Rattus norvegicus Transforming, acidic coiled-coil containing protein 2 (Tacc2)

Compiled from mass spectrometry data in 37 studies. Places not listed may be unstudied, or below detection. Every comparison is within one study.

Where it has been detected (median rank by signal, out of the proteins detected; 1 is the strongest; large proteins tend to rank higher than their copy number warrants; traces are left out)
- heart  #690 of 4400 (7 studies, 58 to 2500)
- left ventricle  #1000 of 5400 (1 study)
- right ventricle  #1200 of 5300 (1 study)
- right atrium  #1400 of 5700 (1 study)
- left atrium  #1500 of 5600 (1 study)
- cultured neuronal cells  #2100 of 6300 (1 study)
- heart left ventricle  #1600 of 3300 (4 studies, 360 to 2100)
- kidney  #2400 of 7600 (2 studies, 2100 to 2700)
- PC12 cells  #1800 of 3900 (1 study)
- neocortex  #1700 of 3300 (1 study)
- cortical neurons  #2200 of 4700 (1 study)
- hippocampus  #2600 of 5600 (5 studies, 1200 to 5500)
- nucleus accumbens  #2800 of 5900 (2 studies, 2000 to 3500)
- submandibular gland  #2600 of 4700 (1 study)
- neurointermediate lobe of pituitary  #3300 of 7400 (2 studies, 3200 to 3400)
- cardiomyocytes  #2600 of 4000 (1 study)
- INS-1 cells  #3100 of 5000 (1 study)
- Sertoli cells  #3000 of 4400 (1 study)
- frontal cortex  #3700 of 6700 (1 study)
- primitive heart tube  #3900 of 7100 (1 study)
- INS-1E cells  #4900 of 10000 (1 study)
- cerebellum molecular layer  #3500 of 5100 (1 study)
- spinal cord  #4500 of 7100 (1 study)
- NR8383 cells  #4200 of 6000 (1 study)
- heart primordium  #4800 of 7200 (1 study)

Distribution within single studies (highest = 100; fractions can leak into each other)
- left ventricle 100, right ventricle 81, right atrium 58, left atrium 49
- fractions of INS-1E cells: cytoplasm 100, whole 28, membranes 13, nucleus 12

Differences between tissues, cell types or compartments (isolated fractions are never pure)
- cytoplasm vs total lysate [Rattus norvegicus INS-1E cells]: 2.4x higher (n=3)
- membrane fraction vs total lysate [Rattus norvegicus INS-1E cells]: 2.4x lower (n=3)
- nucleus vs total lysate [Rattus norvegicus INS-1E cells]: 2.5x lower (n=3)
- left atrium vs left ventricle [heart tissue of rats]: 1.9x lower (n=3)

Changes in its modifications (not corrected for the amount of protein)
- S1770 phosphorylation (A0A0G2K598): cyclosporine A (3 days) vs saline vehicle [kidney of Wistar rats]: 2.1x higher (n=4)
- S1770 phosphorylation (A0A0G2K598): cyclosporine A (3 weeks) vs saline vehicle [kidney of Wistar rats]: 1.9x higher (n=4)
- S2440 phosphorylation (A0A0G2K598): DNP vs untreated [differentiated rat L6 myotubes]: 2.8x higher (n=4)
- S2440 phosphorylation (A0A0G2K598): hyperosmotic stress vs untreated [differentiated rat L6 myotubes]: 1.8x higher (n=3)
- S2529 phosphorylation (A0A0G2K598): thapsigargin vs untreated [differentiated rat L6 myotubes]: 1.9x lower (n=4)
- S2529 phosphorylation (A0A0G2K598): hyperosmotic stress vs untreated [differentiated rat L6 myotubes]: 4.8x lower (n=3)
- S948 phosphorylation (A0A0G2K598): hyperosmotic stress vs untreated [differentiated rat L6 myotubes]: 2.8x higher (n=3)